# Chlorocebus sabaeus A0A0D9R4K6 Signal recognition particle 14 kDa protein

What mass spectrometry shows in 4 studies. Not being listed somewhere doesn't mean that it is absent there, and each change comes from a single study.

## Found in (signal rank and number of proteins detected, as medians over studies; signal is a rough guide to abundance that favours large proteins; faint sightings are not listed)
- COS-7 cells | no. 330 of 7900 (1 study)
- Vero E6 cells | no. 1100 of 5100 (2 studies, 860 to 1300)
- Vero E6 cells (Chlorocebus sabaeus with Severe acute respiratory syndrome coronavirus 2) | no. 1500 of 4400 (3 studies, 230 to 1700)